## B2R6J3 (cDNA, FLJ92974, highly similar to Homo sapiens methylmalonic aciduria (cobalamin deficiency) type B(MMAB), mRNA) in Homo sapiens

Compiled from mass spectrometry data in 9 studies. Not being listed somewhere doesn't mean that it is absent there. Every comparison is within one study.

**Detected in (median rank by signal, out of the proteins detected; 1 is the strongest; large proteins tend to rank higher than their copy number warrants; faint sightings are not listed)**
* HMC3 cells; no. 2000 of 8200 (1 study)
* craniopharyngioma; no. 1700 of 5300 (1 study)
* blood platelets; no. 1600 of 4100 (1 study)
* gingival fibroblasts (Homo sapiens with Human alphaherpesvirus 1); no. 2400 of 5200 (1 study)
* AML cells; no. 2700 of 5700 (1 study)
* T24 cells; no. 2800 of 5700 (1 study)
* T2 cells; no. 2700 of 4700 (1 study)
* THP-1 cells; no. 3300 of 4800 (1 study)

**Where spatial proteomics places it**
* mitochondrion; HEK293 cells